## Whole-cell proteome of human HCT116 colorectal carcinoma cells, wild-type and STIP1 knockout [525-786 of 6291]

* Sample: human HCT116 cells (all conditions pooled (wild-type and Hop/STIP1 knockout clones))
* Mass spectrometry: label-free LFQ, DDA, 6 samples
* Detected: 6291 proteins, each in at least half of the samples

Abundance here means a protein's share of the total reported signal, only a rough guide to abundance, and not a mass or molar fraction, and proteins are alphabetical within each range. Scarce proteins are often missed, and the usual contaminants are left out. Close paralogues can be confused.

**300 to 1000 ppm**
* ACADVL, Very long-chain specific acyl-CoA dehydrogenase, mitochondrial
* ACIN1, Apoptotic chromatin condensation inducer in the nucleus
* AKR1A1, Aldo-keto reductase family 1 member A1
* ALDH1B1, Aldehyde dehydrogenase X, mitochondrial
* ANXA11, Annexin A11
* ANXA6, Annexin A6
* AP2B1, AP-2 complex subunit beta
* BAG3, BAG family molecular chaperone regulator 3
* BANF1, Barrier-to-autointegration factor
* BCCIP, BRCA2 and CDKN1A-interacting protein
* CAPN2, Calpain-2 catalytic subunit
* CARS1, Cysteine--tRNA ligase, cytoplasmic
* CAT, Catalase
* CBX1, Chromobox protein homolog 1
* CCDC47, PAT complex subunit CCDC47
* CDC5L, Cell division cycle 5-like protein
* CDK1, Cyclin-dependent kinase 1
* CKAP5, Cytoskeleton-associated protein 5
* CLIC4, Chloride intracellular channel protein 4
* CLUH, Clustered mitochondria protein homolog
* CNBP, CCHC-type zinc finger nucleic acid binding protein
* COX4I1, Cytochrome c oxidase subunit 4 isoform 1, mitochondrial
* CSNK2A1/CSNK2A3, Casein kinase II subunit alpha
* CTSD, Cathepsin D
* DARS1, Aspartate--tRNA ligase, cytoplasmic
* DBI, Acyl-CoA-binding protein
* DDT/DDTL, D-dopachrome decarboxylase
* DDX42, ATP-dependent RNA helicase DDX42
* DDX46, Probable ATP-dependent RNA helicase DDX46
* DDX6, Probable ATP-dependent RNA helicase DDX6
* DNM1L, Dynamin-1-like protein
* DPYSL2, Dihydropyrimidinase-related protein 2
* ECHS1, Enoyl-CoA hydratase, mitochondrial
* EIF1, Eukaryotic translation initiation factor 1
* EIF4G2, Eukaryotic translation initiation factor 4 gamma 2
* EIF4H, Eukaryotic translation initiation factor 4H
* EIF6, Eukaryotic translation initiation factor 6
* ENO2, Gamma-enolase
* EPPK1, Epiplakin
* ETFA, Electron transfer flavoprotein subunit alpha, mitochondrial
* FAT1, Protocadherin Fat 1
* FDXR, NADPH:adrenodoxin oxidoreductase, mitochondrial
* FUBP3, Far upstream element-binding protein 3
* FXR1, RNA-binding protein FXR1
* G3BP2, Ras GTPase-activating protein-binding protein 2
* GNL3, Guanine nucleotide-binding protein-like 3
* GPD2, Glycerol-3-phosphate dehydrogenase, mitochondrial
* GRHPR, Glyoxylate reductase/hydroxypyruvate reductase
* GRPEL1, GrpE protein homolog 1, mitochondrial
* GSN, Gelsolin
* GTF2I, General transcription factor II-I
* HNRNPA0, Heterogeneous nuclear ribonucleoprotein A0
* HNRNPDL, Heterogeneous nuclear ribonucleoprotein D-like
* HNRNPH3, Heterogeneous nuclear ribonucleoprotein H3
* HNRNPUL1, Heterogeneous nuclear ribonucleoprotein U-like protein 1
* HNRNPUL2, Heterogeneous nuclear ribonucleoprotein U-like protein 2
* IDH1, Isocitrate dehydrogenase [NADP] cytoplasmic
* IDH3A, Isocitrate dehydrogenase [NAD] subunit alpha, mitochondrial
* LMAN1, Protein ERGIC-53
* MACF1, Microtubule actin crosslinking factor 1
* MAGEB2, Melanoma-associated antigen B2
* METAP2, Methionine aminopeptidase 2
* MTDH, Protein LYRIC
* MTHFD1L, Monofunctional C1-tetrahydrofolate synthase, mitochondrial
* MTPN, Myotrophin
* MYBBP1A, Myb-binding protein 1A
* MYO1C, Unconventional myosin-Ic
* NAA15, N-alpha-acetyltransferase 15, NatA auxiliary subunit
* NACA, Nascent polypeptide-associated complex subunit alpha
* NDUFS1, NADH-ubiquinone oxidoreductase 75 kDa subunit, mitochondrial
* NIBAN2, Protein Niban 2
* NOP2, 28S rRNA (cytosine(4447)-C(5))-methyltransferase
* NPLOC4, Nuclear protein localization protein 4 homolog
* OGDH, 2-oxoglutarate dehydrogenase complex component E1
* PAFAH1B2, Platelet-activating factor acetylhydrolase IB subunit alpha2
* PAK2, Serine/threonine-protein kinase PAK 2
* POR, NADPH--cytochrome P450 reductase
* PRMT5, Protein arginine N-methyltransferase 5
* PSIP1, PC4 and SFRS1-interacting protein
* PSMA1, Proteasome subunit alpha type-1
* PSMA7, Proteasome subunit alpha type-7
* PSMC5, 26S proteasome regulatory subunit 8
* PSMD3, 26S proteasome non-ATPase regulatory subunit 3
* PSMD4, 26S proteasome non-ATPase regulatory subunit 4
* RAC1, Ras-related C3 botulinum toxin substrate 1
* RBM14, RNA-binding protein 14
* RCC2, Protein RCC2
* RCN1, Reticulocalbin-1
* RNH1, Ribonuclease inhibitor
* RPL11, Large ribosomal subunit protein uL5
* RPL21, Large ribosomal subunit protein eL21
* RPL27, Large ribosomal subunit protein eL27
* RPL32, Large ribosomal subunit protein eL32
* RPL36, Large ribosomal subunit protein eL36
* RPS15A, Small ribosomal subunit protein uS8
* RPS16, Small ribosomal subunit protein uS9
* RPS28, Small ribosomal subunit protein eS28
* RTCB, RNA-splicing ligase RtcB homolog
* S100A10, Protein S100-A10
* S100A11, Protein S100-A11
* S100A4, Protein S100-A4
* SEPTIN7, Septin-7
* SF1, Splicing factor 1
* SKP1, S-phase kinase-associated protein 1
* SNRNP70, U1 small nuclear ribonucleoprotein 70 kDa
* SSBP1, Single-stranded DNA-binding protein, mitochondrial
* STMN1, Stathmin
* TALDO1, Transaldolase
* TARDBP, TAR DNA-binding protein 43
* TJP1, Tight junction protein 1
* TNPO1, Transportin-1
* TOMM40, Mitochondrial import receptor subunit TOM40 homolog
* TUBB6, Tubulin beta-6 chain
* TXNRD1, Thioredoxin reductase 1, cytoplasmic
* UBAP2L, Ubiquitin-associated protein 2-like
* UBQLN1, Ubiquilin-1
* UGDH, UDP-glucose 6-dehydrogenase
* UGGT1, UDP-glucose:glycoprotein glucosyltransferase 1
* UPF1, Regulator of nonsense transcripts 1
* USP7, Ubiquitin carboxyl-terminal hydrolase 7
* WDR43, WD repeat-containing protein 43

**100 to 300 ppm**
* ACADM, Medium-chain specific acyl-CoA dehydrogenase, mitochondrial
* ACAT2, Acetyl-CoA acetyltransferase, cytosolic
* ACO2, Aconitate hydratase, mitochondrial
* ACSL3, Fatty acid CoA ligase Acsl3
* ACTR2, Actin-related protein 2
* ADIRF, Adipogenesis regulatory factor
* ALDH1A3, Retinaldehyde dehydrogenase 3
* ALDH7A1, Alpha-aminoadipic semialdehyde dehydrogenase
* AP2A1, AP-2 complex subunit alpha-1
* APMAP, Adipocyte plasma membrane-associated protein
* ASPH, Aspartyl/asparaginyl beta-hydroxylase
* ATAD3A, ATPase family AAA domain-containing protein 3A
* ATP1B3, Sodium/potassium-transporting ATPase subunit beta-3
* ATP5PB, ATP synthase peripheral stalk subunit b, mitochondrial
* ATP5PF, ATP synthase peripheral stalk subunit F6, mitochondrial
* ATP6V1A, V-type proton ATPase catalytic subunit A
* ATP6V1B2, V-type proton ATPase subunit B, brain isoform
* BAZ1B, Tyrosine-protein kinase BAZ1B
* BCLAF1, Bcl-2-associated transcription factor 1
* BOP1, Ribosome biogenesis protein BOP1
* BUB3, Mitotic checkpoint protein BUB3
* BZW1, eIF5-mimic protein 2
* CAPG, Macrophage-capping protein
* CAPN1, Calpain-1 catalytic subunit
* CHERP, Calcium homeostasis endoplasmic reticulum protein
* CIRBP, Cold-inducible RNA-binding protein
* CNDP2, Cytosolic non-specific dipeptidase
* CNN2, Calponin-2
* COPB2, Coatomer subunit beta'
* COX5B, Cytochrome c oxidase subunit 5B, mitochondrial
* COX6B1, Cytochrome c oxidase subunit 6B1
* CSTB, Cystatin-B
* CYCS, Cytochrome c
* DDX24, ATP-dependent RNA helicase DDX24
* DDX47, Probable ATP-dependent RNA helicase DDX47
* DIAPH1, Protein diaphanous homolog 1
* DLAT, Dihydrolipoyllysine-residue acetyltransferase component of pyruvate dehydrogenase complex, mitochondrial
* ECI1, Enoyl-CoA delta isomerase 1, mitochondrial
* EDC4, Enhancer of mRNA-decapping protein 4
* EHD1, EH domain-containing protein 1
* EIF3G, Eukaryotic translation initiation factor 3 subunit G
* EIF3H, Eukaryotic translation initiation factor 3 subunit H
* EIF4B, Eukaryotic translation initiation factor 4B
* EIF5, Eukaryotic translation initiation factor 5
* ELAC2, Zinc phosphodiesterase ELAC protein 2
* ERO1A, ERO1-like protein alpha
* ERP44, Endoplasmic reticulum resident protein 44
* EWSR1, RNA-binding protein EWS
* FARSA, Phenylalanine--tRNA ligase alpha subunit
* FARSB, Phenylalanine--tRNA ligase beta subunit
* FLNC, Filamin-C
* FTSJ3, pre-rRNA 2'-O-ribose RNA methyltransferase FTSJ3
* GLS, Glutaminase kidney isoform, mitochondrial
* GNB1, Guanine nucleotide-binding protein G(I)/G(S)/G(T) subunit beta-1
* GSTO1, Glutathione S-transferase omega-1
* GTF2F2, General transcription factor IIF subunit 2
* H1-0, Histone H1.0
* HARS1, Histidine--tRNA ligase, cytoplasmic
* HDAC1, Histone deacetylase 1
* HEATR1, HEAT repeat-containing protein 1
* HLA-A, HLA class I histocompatibility antigen, A alpha chain
* IDE, Insulin-degrading enzyme
* IPO7, Importin-7
* ITPR3, Inositol 1,4,5-trisphosphate-gated calcium channel ITPR3
* JPT1, Jupiter microtubule associated homolog 1
* LIMA1, LIM domain and actin-binding protein 1
* LRRC47, Leucine-rich repeat-containing protein 47
* LUC7L2, Luc7-like protein
* MANF, Mesencephalic astrocyte-derived neurotrophic factor
* MCMBP, Mini-chromosome maintenance complex-binding protein
* ME2, NAD-dependent malic enzyme, mitochondrial
* MTREX, Exosome RNA helicase MTR4
* MYH10, Myosin-10
* MYL12A/MYL12B, Myosin regulatory light chain 12A
* MYO6, Unconventional myosin-VI
* NDRG1, Protein NDRG1
* NHERF1, Na(+)/H(+) exchange regulatory cofactor NHE-RF1
* NIPSNAP1, Protein NipSnap homolog 1
* NOMO1, BOS complex subunit NOMO1
* NSF, Vesicle-fusing ATPase
* NSUN2, RNA cytosine C(5)-methyltransferase NSUN2
* NUP153, Nuclear pore complex protein Nup153
* NUP155, Nuclear pore complex protein Nup155
* NUP210, Nuclear pore membrane glycoprotein 210
* NUP50, Nuclear pore complex protein Nup50
* NUP93, Nuclear pore complex protein Nup93
* PABPC4, Polyadenylate-binding protein 4
* PAFAH1B3, Platelet-activating factor acetylhydrolase IB subunit alpha1
* PAPSS1, Bifunctional 3'-phosphoadenosine 5'-phosphosulfate synthase 1
* PCMT1, Protein-L-isoaspartate(D-aspartate) O-methyltransferase
* PDS5A, Sister chromatid cohesion protein PDS5 homolog A
* PFKM, ATP-dependent 6-phosphofructokinase, muscle type
* PGM1, Phosphoglucomutase-1
* PITRM1, Presequence protease, mitochondrial
* PLCB3, 1-phosphatidylinositol 4,5-bisphosphate phosphodiesterase beta-3
* PLS3, Plastin-3
* POLR2B, DNA-directed RNA polymerase II subunit RPB2
* PPIF, Peptidyl-prolyl cis-trans isomerase F, mitochondrial
* PPP2CB, Serine/threonine-protein phosphatase 2A catalytic subunit beta isoform
* PSMA6, Proteasome subunit alpha type-6
* PSMB1, Proteasome subunit beta type-1
* PSMB7, Proteasome subunit beta type-7
* PSMD13, 26S proteasome non-ATPase regulatory subunit 13
* PSMD6, 26S proteasome non-ATPase regulatory subunit 6
* PSMD7, 26S proteasome non-ATPase regulatory subunit 7
* PTGES2, Prostaglandin E synthase 2
* PXN, Paxillin
* RAB11B, Ras-related protein Rab-11B
* RFC4, Replication factor C subunit 4
* RPL13A, Large ribosomal subunit protein uL13
* RPS29, Small ribosomal subunit protein uS14
* RRP12, RRP12-like protein
* RTN4, Reticulon-4
* RUVBL2, RuvB-like 2
* SEC23B, Protein transport protein Sec23B
* SF3B4, Splicing factor 3B subunit 4
* SLIRP, SRA stem-loop-interacting RNA-binding protein, mitochondrial
* SMARCC1, SWI/SNF complex subunit SMARCC1
* SNRPA1, U2 small nuclear ribonucleoprotein A'
* SOD2, Superoxide dismutase [Mn], mitochondrial
* SORD, Sorbitol dehydrogenase
* SRRT, Serrate RNA effector molecule homolog
* SRSF6, Serine/arginine-rich splicing factor 6
* SRSF9, Serine/arginine-rich splicing factor 9
* SUB1, Activated RNA polymerase II transcriptional coactivator p15
* TAF15, TATA-binding protein-associated factor 2N
* TCERG1, Transcription elongation regulator 1
* TES, Testin
* TMED10, Transmembrane emp24 domain-containing protein 10
* TMOD3, Tropomodulin-3
* TPM4, Tropomyosin alpha-4 chain
* TUBB3, Tubulin beta-3 chain
* TXNL1, Thioredoxin-like protein 1
* U2SURP, U2 snRNP-associated SURP motif-containing protein
* UBR4, E3 ubiquitin-protein ligase UBR4
* UHRF1, E3 ubiquitin-protein ligase UHRF1
* USP10, Ubiquitin carboxyl-terminal hydrolase 10
* VBP1, Prefoldin subunit 3
* WDR36, WD repeat-containing protein 36
* XPNPEP1, Xaa-Pro aminopeptidase 1
* ZYX, Zyxin